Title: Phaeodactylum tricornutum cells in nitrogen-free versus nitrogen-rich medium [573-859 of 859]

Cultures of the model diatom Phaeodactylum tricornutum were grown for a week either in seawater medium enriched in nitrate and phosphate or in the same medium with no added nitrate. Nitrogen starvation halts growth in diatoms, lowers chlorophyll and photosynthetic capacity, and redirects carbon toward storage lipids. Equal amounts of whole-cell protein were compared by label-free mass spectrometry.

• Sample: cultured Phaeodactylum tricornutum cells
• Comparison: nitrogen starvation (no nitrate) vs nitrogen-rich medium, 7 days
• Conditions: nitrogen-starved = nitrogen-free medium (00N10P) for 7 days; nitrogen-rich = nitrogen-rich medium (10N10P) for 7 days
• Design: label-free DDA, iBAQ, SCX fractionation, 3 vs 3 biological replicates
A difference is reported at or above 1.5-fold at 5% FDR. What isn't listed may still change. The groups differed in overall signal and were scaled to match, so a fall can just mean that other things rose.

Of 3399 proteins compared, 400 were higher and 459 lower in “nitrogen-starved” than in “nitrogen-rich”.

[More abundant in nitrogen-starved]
Phatr3_J49838.p1 (Predicted protein {ECO:0000313): 2.6x; PK2 (Pyruvate kinase {ECO:0000256): 2.5x; H2A-M1 (Histone H2A {ECO:0000256): 2.5x; Phatr3_J41071.p1 (Predicted protein {ECO:0000313): 2.5x; Phatr3_J8154.p1 (Peptidyl-prolyl cis-trans isomerase {ECO:0000256): 2.5x; Phatr3_EG02408.p1 (Predicted protein {ECO:0000313): 2.5x; Phatr3_J26173.p1 (Predicted protein {ECO:0000313): 2.5x; H1 (Histone linker H1 {ECO:0000313): 2.5x; Phatr3_J49951.p1 (Predicted protein {ECO:0000313): 2.5x.
Phatr3_J41790.p1 (Predicted protein {ECO:0000313): 2.5x; GLTX (Ferredoxin-dependent glutamate synthase, fusion of larg): 2.5x; Phatr3_J15063.p1 (Predicted protein {ECO:0000313): 2.5x; Phatr3_J50366.p1 (Predicted protein {ECO:0000313): 2.4x; Phatr3_J35154.p1 (Predicted protein {ECO:0000313): 2.4x; Phatr3_EG01174.p1: 2.4x; Phatr3_J39095.p1 (Predicted protein {ECO:0000313): 2.4x; H4-1B (Histone H4 {ECO:0000256): 2.4x; Phatr3_J48966.p1 (Predicted protein {ECO:0000313): 2.4x.
Phatr3_J49580.p1 (Predicted protein {ECO:0000313): 2.4x; Phatr3_J15641.p1 (Predicted protein {ECO:0000313): 2.4x; Phatr3_J50047.p1 (Predicted protein {ECO:0000313): 2.4x; HSP70_1 (Predicted protein {ECO:0000313): 2.4x; Phatr3_J12254.p1 (Peptidyl-prolyl cis-trans isomerase {ECO:0000256): 2.4x; DHLTA_1 (Dihydrolipoamide acetyltransferase {ECO:0000313): 2.4x; GLO_2 (Glyoxalase {ECO:0000313): 2.4x; Phatr3_J14696.p1 (Predicted protein {ECO:0000313): 2.4x; Phatr3_J33304.p1 (Predicted protein {ECO:0000313): 2.4x.
YP_874394.1 (photosystem I ferredoxin-binding protein): 2.4x; Phatr3_J44977.p1 (Predicted protein {ECO:0000313): 2.3x; Phatr3_J14535.p1 (Predicted protein {ECO:0000313): 2.3x; Phatr3_J4937.p1 (Predicted protein {ECO:0000313): 2.3x; Phatr3_J43164.p1 (Predicted protein {ECO:0000313): 2.3x; Phatr3_EG02312.p1 (Predicted protein {ECO:0000313): 2.3x; Phatr3_J1155.p1 (Predicted protein {ECO:0000313): 2.3x; Phatr3_EG02519.p1 (Predicted protein {ECO:0000313): 2.3x; Phatr3_J45935.p1 (Predicted protein {ECO:0000313): 2.3x.
Phatr3_J19103.p1 (Predicted protein {ECO:0000313): 2.3x; Phatr3_J18036.p1 (Predicted protein {ECO:0000313): 2.3x; Phatr3_J5769.p1 (Predicted protein {ECO:0000313): 2.3x; Phatr3_J39942.p1 (Predicted protein {ECO:0000313): 2.3x; Phatr3_J26256.p1 (Adenylosuccinate synthetase {ECO:0000255): 2.2x; PDLDH1 (Lipoamide dehydrogenase {ECO:0000313): 2.2x; Phatr3_J35252.p1 (F-actin capping protein {ECO:0000313): 2.2x; Phatr3_J55192.p1 (Hydratase enyol-coa hydratase {ECO:0000313): 2.2x; Phatr3_J20885.p1 (Predicted protein {ECO:0000313): 2.2x.
Phatr3_J44959.p1 (Predicted protein {ECO:0000313): 2.2x; Phatr3_J49053.p1 (Predicted protein {ECO:0000313): 2.2x; Phatr3_J45591.p1 (Predicted protein {ECO:0000313): 2.2x; Phatr3_J49656.p1 (Predicted protein {ECO:0000313): 2.2x; Phatr3_J9411.p1 (30S ribosomal protein S15 {ECO:0000256): 2.2x; Phatr3_J37671.p1 (Predicted protein {ECO:0000313): 2.2x; psaE (Photosystem I reaction center subunit IV): 2.2x; NDK1 (Nucleoside diphosphate kinase {ECO:0000256): 2.2x; Phatr3_EG02137.p1: 2.2x.
Phatr3_J42848.p1 (Predicted protein {ECO:0000313): 2.2x; Phatr3_J7848.p1 (Predicted protein {ECO:0000313): 2.2x; Phatr3_J50577.p1 (Acetylornithine aminotransferase {ECO:0000313): 2.2x; Phatr3_J43398.p1 (Predicted protein {ECO:0000313): 2.2x; Phatr3_J42282.p1 (Predicted protein {ECO:0000313): 2.2x; Phatr3_J45428.p1 (Predicted protein {ECO:0000313): 2.2x; FBA3 (Cytosolic class II aldolase {ECO:0000313): 2.1x; Phatr3_J23850.p1: 2.1x; Phatr3_EG02476.p1 (Predicted protein {ECO:0000313): 2.1x.
AAT_2 (Aspartate aminotransferase {ECO:0000256): 2.1x; Phatr3_J37468.p1 (Predicted protein {ECO:0000313): 2.1x; Phatr3_EG01164.p1: 2.1x; Phatr3_J33731.p1 (Predicted protein {ECO:0000313): 2.1x; Phatr3_J49618.p1 (Predicted protein {ECO:0000313): 2.1x; Phatr3_J42373.p1 (Predicted protein {ECO:0000313): 2.1x; Phatr3_J32261.p1 (Predicted protein {ECO:0000313): 2.1x; Phatr3_J22919.p1 (Predicted protein {ECO:0000313): 2.1x; Phatr3_J8741.p1 (Predicted protein {ECO:0000313): 2.1x.
Phatr3_J45017.p1 (Predicted protein {ECO:0000313): 2x; CPNE1B (Copine 1 {ECO:0000313): 2x; Phatr3_J8691.p1 (Predicted protein {ECO:0000313): 2x; Phatr3_EG02250.p1 (Predicted protein {ECO:0000313): 2x; Phatr3_J14529.p1 (Predicted protein {ECO:0000313): 2x; SCS-ALPHA (Ligase succinate-coa ligase {ECO:0000313): 2x; Phatr3_J24069.p1 (Predicted protein {ECO:0000313): 2x; Phatr3_J32031.p1 (Predicted protein {ECO:0000313): 2x; Phatr3_J33463.p1 (Short-chain alcohol dehydrogenase with NAD or NADP as acceptor {ECO:000031): 2x.
Phatr3_J54958.p1 (Prohibitin-like protein {ECO:0000313): 2x; Phatr3_J48661.p1 (Predicted protein {ECO:0000313): 2x; Phatr3_J4936.p1 (Predicted protein {ECO:0000313): 2x; Phatr3_J8269.p1 (Predicted protein {ECO:0000313): 2x; Phatr3_J45339.p1 (Predicted protein {ECO:0000313): 2x; Phatr3_J45886.p1 (Predicted protein {ECO:0000313): 2x; ATPB (ATP synthase subunit beta {ECO:0000256): 1.9x; Phatr3_EG02167.p1 (Predicted protein {ECO:0000313): 1.9x; Phatr3_J4025.p1 (Predicted protein {ECO:0000313): 1.9x.
Phatr3_J34681.p1 (Predicted protein {ECO:0000313): 1.9x; Phatr3_J45813.p1 (Predicted protein {ECO:0000313): 1.9x; PGAM_4 (Phosphoglycerate mutase {ECO:0000313): 1.9x; Phatr3_J9538.p1 (Predicted protein {ECO:0000313): 1.9x; Phatr3_J34582.p1 (Predicted protein {ECO:0000313): 1.9x; Phatr3_J49879.p1 (Predicted protein {ECO:0000313): 1.9x; OGD1 (2-oxoglutarate dehydrogenase E1 component {ECO:0000313): 1.9x; CPN60_1 (Mitochondria-targeted chaperonin {ECO:0000313): 1.9x; rpl24 (Large ribosomal subunit protein uL24c): 1.9x.
Phatr3_J13331.p1 (Predicted protein {ECO:0000313): 1.9x; Phatr3_J11281.p1 (Predicted protein {ECO:0000313): 1.9x; Phatr3_J48286.p1 (Predicted protein {ECO:0000313): 1.9x; Phatr3_J10747.p1 (Predicted protein {ECO:0000313): 1.9x; Phatr3_J24978.p1 (Predicted protein {ECO:0000313): 1.9x; 6PGDH (6-phosphogluconate dehydrogenase, decarboxylating {ECO:): 1.9x; Phatr3_J48468.p1 (Predicted protein {ECO:0000313): 1.8x; Phatr3_J36913.p1 (Predicted protein {ECO:0000313): 1.8x; Phatr3_J49964.p1 (Predicted protein {ECO:0000313): 1.8x.
FBAC1 (Fructose-bisphosphate aldolase {ECO:0): 1.8x; Phatr3_J13587.p1: 1.8x; Phatr3_draftJ1828.p1: 1.8x; OEE3 (Oxygen-evolving enhancer protein 3 {ECO:0000313): 1.8x; Phatr3_J34028.p1 (Predicted protein {ECO:0000313): 1.8x; TPI/GAPC3 (Triosephosphate isomerase/glyceraldehyde-3-phosphat): 1.8x; Phatr3_J46937.p1 (Predicted protein {ECO:0000313): 1.7x; Phatr3_J34270.p1 (Predicted protein {ECO:0000313): 1.7x; GAPC4 (Glyceraldehyde-3-phosphate dehydrogenase {ECO:0000256): 1.7x.
Phatr3_J44864.p1 (Predicted protein {ECO:0000313): 1.7x; Phatr3_J44109.p1 (Annexin {ECO:0000313): 1.7x; PGAM_6 (Predicted protein {ECO:0000313): 1.7x; Phatr3_J17671.p1 (Predicted protein {ECO:0000313): 1.7x; PTPEPC2 (Predicted protein {ECO:0000313): 1.7x; PK5 (Pyruvate kinase {ECO:0000256): 1.7x; Phatr3_J51058.p1 (Predicted protein {ECO:0000313): 1.6x; Phatr3_J34853.p1 (Predicted protein {ECO:0000313): 1.6x; Phatr3_J13895.p1 (Predicted protein {ECO:0000313): 1.6x.
Phatr3_J41515.p1 (Plastidic enolase {ECO:0000313): 1.6x; Phatr3_J43233.p1 (Predicted protein {ECO:0000313): 1.6x; Phatr3_J42774.p1 (Predicted protein {ECO:0000313): 1.6x.

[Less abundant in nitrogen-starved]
Phatr3_EG01334.p1: 4x; Phatr3_J16537.p1 (Predicted protein {ECO:0000313): 4x; Phatr3_J44450.p1 (Predicted protein {ECO:0000313): 4x; AROA (3-deoxy-7-phosphoheptulonate synthase {ECO:0000313): 4x; Phatr3_J31620.p1 (Predicted protein {ECO:0000313): 4x; Phatr3_J55086.p1: 3.9x; Phatr3_J8860.p1: 3.9x; Phatr3_J31919.p1 (Predicted protein {ECO:0000313): 3.8x; PTAP1/2BETA (Predicted protein {ECO:000): 3.8x; Phatr3_J35065.p1: 3.8x; PGM_2 (Phosphoglucomutase {ECO:0000313): 3.8x; Phatr3_J34859.p1 (Predicted protein {ECO:0000313): 3.8x; Phatr3_J49185.p1 (Predicted protein {ECO:0000313): 3.8x; atpD (ATP synthase subunit delta, chloroplastic): 3.8x; petA (Cytochrome f): 3.8x; Phatr3_J43302.p1 (Predicted protein {ECO:0000313): 3.8x; Phatr3_EG02290.p1 (Predicted protein {ECO:0000313): 3.8x; Phatr3_draftJ800.p1 (Serine/threonine-protein phosphatase {ECO:0000256): 3.7x; Phatr3_J45569.p1 (Predicted protein {ECO:0000313): 3.7x; Phatr3_J54536.p1 (Predicted protein {ECO:0000313): 3.7x; Phatr3_J40956.p1 (Predicted protein {ECO:0000313): 3.7x; PPP5 (PP5/FYPP plant-like protein {ECO:0000313): 3.6x; Phatr3_J33633.p1 (Predicted protein {ECO:0000313): 3.6x; Phatr3_J49634.p1 (Predicted protein {ECO:0000313): 3.6x.
Phatr3_J21290.p1 (Predicted protein {ECO:0000313): 3.6x; Phatr3_J44024.p1 (Predicted protein {ECO:0000313): 3.6x; Phatr3_J47804.p1 (Predicted protein {ECO:0000313): 3.6x; Phatr3_J43361.p1: 3.6x; Phatr3_J45792.p1 (Predicted protein {ECO:0000313): 3.6x; Phatr3_J51242.p1 (Predicted protein {ECO:0000313): 3.6x; Phatr3_J50498.p1 (Predicted protein {ECO:0000313): 3.5x; Phatr3_J49091.p1 (Predicted protein {ECO:0000313): 3.5x; Phatr3_J5851.p1 (Predicted protein {ECO:0000313): 3.5x; Phatr3_J46516.p1 (Predicted protein {ECO:0000313): 3.5x; Phatr3_J16633.p1 (Predicted protein {ECO:0000313): 3.5x; Phatr3_J15125.p1 (Predicted protein {ECO:0000313): 3.4x; Phatr3_J42962.p1 (2-phosphoglycerate dehydratase {ECO:0000313): 3.4x; Phatr3_J34920.p1 (Predicted protein {ECO:0000313): 3.4x; AP1ALPHA (Predicted protein {ECO:0000313): 3.4x; FBAC5 (Fructose-bisphosphate aldolase {ECO:0000256): 3.3x; GLURS_1 (Glutamate-trna ligase {ECO:0000313): 3.3x; GALK1 (Galactokinase {ECO:0000313): 3.3x; Phatr3_EG02565.p1 (Predicted protein {ECO:0000313): 3.3x; Phatr3_J44639.p1 (Predicted protein {ECO:0000313): 3.3x; Phatr3_J15180.p1: 3.3x; Phatr3_J22411.p1 (Predicted protein {ECO:0000313): 3.3x; rps4 (Small ribosomal subunit protein uS4c): 3.3x; Phatr3_J48790.p1 (Predicted protein {ECO:0000313): 3.3x.
Phatr3_J45763.p1 (Predicted protein {ECO:0000313): 3.3x; Phatr3_J43356.p1 (Predicted protein {ECO:0000313): 3.2x; Phatr3_J49171.p1: 3.2x; Phatr3_J43352.p1 (Predicted protein {ECO:0000313): 3.2x; Phatr3_J48211.p1 (Predicted protein {ECO:0000313): 3.2x; Phatr3_J10261.p1 (Predicted protein {ECO:0000313): 3.2x; Phatr3_J12280.p1 (Predicted protein {ECO:0000313): 3.2x; Phatr3_J50440.p1 (Predicted protein {ECO:0000313): 3.1x; Phatr3_J44343.p1 (Predicted protein {ECO:0000313): 3.1x; Phatr3_J43872.p1 (Predicted protein {ECO:0000313): 3.1x; ARF1 (Predicted protein {ECO:0000313): 3.1x; Phatr3_J22974.p1 (Acetyl-coenzyme A synthetase {ECO:0000256): 3.1x; Phatr3_J45239.p1 (Predicted protein {ECO:0000313): 3x; Phatr3_J43609.p1 (Predicted protein {ECO:0000313): 3x; Phatr3_EG00931.p1: 3x; Phatr3_J37283.p1 (Predicted protein {ECO:0000313): 3x; Phatr3_J9619.p1: 3x; Phatr3_J45251.p1 (Predicted protein {ECO:0000313): 3x; Phatr3_J26176.p1 (Predicted protein {ECO:0000313): 3x; Phatr3_J31409.p1 (Predicted protein {ECO:0000313): 2.9x; rps6 (Small ribosomal subunit protein bS6c): 2.9x; Phatr3_J48694.p1 (Homoserine dehydrogenase {ECO:0000256): 2.9x; Phatr3_J47412.p1 (Predicted protein {ECO:0000313): 2.9x; Phatr3_EG02323.p1 (Predicted protein {ECO:0000313): 2.9x.
Phatr3_J42505.p1 (Predicted protein {ECO:0000313): 2.9x; ACC1 (Acetyl-coa carboxylase {ECO:0000313): 2.9x; PDS1 (Phytoene dehydrogenase {ECO:0000313): 2.8x; Phatr3_draftJ1820.p1 (Alcohol dehydrogenase {ECO:0000313): 2.8x; Phatr3_EG02660.p1 (Predicted protein {ECO:0000313): 2.8x; Phatr3_J49857.p1 (Predicted protein {ECO:0000313): 2.8x; Phatr3_J42788.p1 (Predicted protein {ECO:0000313): 2.8x; Phatr3_J12989.p1 (Predicted protein {ECO:0000313): 2.8x; HEME_2 (Uroporphyrinogen decarboxylase {ECO:0000256): 2.7x; Phatr3_J36347.p1 (Predicted protein {ECO:0000313): 2.7x; Phatr3_J22873.p1 (Predicted protein {ECO:0000313): 2.7x; Phatr3_J54869.p1 (Predicted protein {ECO:0000313): 2.7x; Phatr3_J47134.p1 (Predicted protein {ECO:0000313): 2.7x; Phatr3_J48411.p1 (Predicted protein {ECO:0000313): 2.7x; Phatr3_EG02405.p1 (Predicted protein {ECO:0000313): 2.7x; Phatr3_J11722.p1 (Predicted protein {ECO:0000313): 2.7x; TKL (Transketolase {ECO:0000313): 2.7x; Phatr3_J31073.p1 (Predicted protein {ECO:0000313): 2.7x; Phatr3_J42051.p1 (Predicted protein {ECO:0000313): 2.6x; Phatr3_J43443.p1 (Predicted protein {ECO:0000313): 2.6x; Phatr3_J18087.p1 (Adenylosuccinate lyase {ECO:0000256): 2.6x; Phatr3_J11014.p1 (Predicted protein {ECO:0000313): 2.6x; Phatr3_J25743.p1 (Predicted protein {ECO:0000313): 2.6x; Phatr3_J21929.p1 (Coatomer subunit alpha {ECO:0000256): 2.6x.
Phatr3_draftJ645.p1 (Acetyl-coenzyme A synthetase {ECO:0000256): 2.6x; Phatr3_J43658.p1: 2.6x; Phatr3_J30660.p1 (Predicted protein {ECO:0000313): 2.6x; Phatr3_J9199.p1 (Predicted protein {ECO:0000313): 2.5x; Phatr3_J31367.p1 (Predicted protein {ECO:0000313): 2.5x; UNC18 (Predicted protein {ECO:0000313): 2.5x; rpl6 (Large ribosomal subunit protein uL6c): 2.5x; Phatr3_J34493.p1 (Predicted protein {ECO:0000313): 2.5x; Phatr3_J17519.p1 (Predicted protein {ECO:0000313): 2.5x; Phatr3_J49286.p1 (Predicted protein {ECO:0000313): 2.4x; Phatr3_J25375.p1 (Predicted protein {ECO:0000313): 2.4x; Phatr3_J46880.p1 (Predicted protein {ECO:0000313): 2.4x; Phatr3_EG02354.p1 (Predicted protein {ECO:0000313): 2.4x; Phatr3_draftJ913.p1 (S-adenosylmethionine synthase {ECO:0000256): 2.4x; GAPN (Glyceraldehyde-3-phosphate dehydrogenase {ECO:0000313): 2.4x; Phatr3_J18080.p1 (Predicted protein {ECO:0000313): 2.4x; RPN5 (Regulatory proteasome non-atpase subunit 5 {ECO:0000313): 2.4x; Phatr3_J23429.p1 (Predicted protein {ECO:0000313): 2.3x; Phatr3_J24195.p1 (CPS III, carbamoyl-phosphate synthase mitochindrial {ECO:0000313): 2.3x; MPDC (MPDC mevalonate diphosphate decarboxylase {EC): 2.3x; ACS4 (Long chain acyl-coa synthetase {ECO:0000313): 2.3x; Phatr3_J29217.p1 (Predicted protein {ECO:0000313): 2.3x; Phatr3_J45434.p1 (Nad-dependent epimerase/dehydratase {ECO:0000313): 2.3x; Phatr3_J29097.p1 (Predicted protein {ECO:0000313): 2.2x.
Phatr3_J22774.p1 (Predicted protein {ECO:0000313): 2.2x; Phatr3_J34146.p1 (60S ribosomal protein L6 {ECO:0000256): 2.2x; Phatr3_J23691.p1 (Predicted protein {ECO:0000313): 2.2x; GLURS_2 (Glutamyl-trna synthase {ECO:0000313): 2.2x; Phatr3_J42673.p1: 2.2x; Phatr3_J42790.p1 (Predicted protein {ECO:0000313): 2.1x; Phatr3_J42307.p1: 2.1x; Phatr3_EG02121.p1: 2x; Phatr3_J55230.p1 (Predicted protein {ECO:0000313): 2x; Phatr3_J47306.p1 (Predicted protein {ECO:0000313): 2x; Phatr3_J13005.p1 (Glutathione peroxidase {ECO:0000256): 1.9x; FBA4 (Cytosolic aldolase {ECO:0000313): 1.9x; FTHFS (Fomate-tetrahydrofolate ligase {ECO:0000313): 1.9x; Phatr3_J28694.p1 (Predicted protein {ECO:0000313): 1.9x; ACS3 (Long chain acyl-CoA synthetase {ECO:0000313): 1.9x; Phatr3_J13682.p1 (Predicted protein {ECO:0000313): 1.8x; rpl23 (Large ribosomal subunit protein uL23c): 1.8x; Phatr3_J17324.p1 (40S ribosomal protein S4 {ECO:0000256): 1.8x; PYC1 (Precursor of carboxylase pyruvate carboxylase {ECO:00003): 1.8x; Phatr3_J2819.p1 (Predicted protein {ECO:0000313): 1.8x; atpF (ATP synthase subunit b, chloroplastic): 1.8x; psbE (Cytochrome b559 subunit alpha): 1.7x; Phatr3_J14792.p1 (Phosphoglycerate kinase {ECO:0000256): 1.7x; rpl4 (Large ribosomal subunit protein uL4c): 1.7x.
PPDK (Predicted protein {ECO:0000313): 1.7x; Phatr3_J15852.p1 (Predicted protein {ECO:0000313): 1.7x; Phatr3_J27282.p1 (Predicted protein {ECO:0000313): 1.7x; Phatr3_EG00330.p1: 1.7x; Phatr3_J49287.p1 (Predicted protein {ECO:0000313): 1.7x; HSP90 (Heat shock protein Hsp90 {ECO:0000313): 1.7x; Phatr3_J17954.p1 (Predicted protein {ECO:0000313): 1.7x; Phatr3_J36226.p1 (60S ribosomal protein L18a {ECO:0000256): 1.7x; Phatr3_J6847.p1 (Predicted protein {ECO:0000313): 1.6x; OAT (Ornithine aminotransferase {ECO:0000313): 1.6x; Phatr3_J35766.p1 (Predicted protein {ECO:0000313): 1.6x; Phatr3_J37959.p1 (Predicted protein {ECO:0000313): 1.6x; Phatr3_J28359.p1 (Predicted protein {ECO:0000313): 1.6x; Phatr3_J28737.p1 (Elongation factor 1-alpha {ECO:0000256): 1.6x.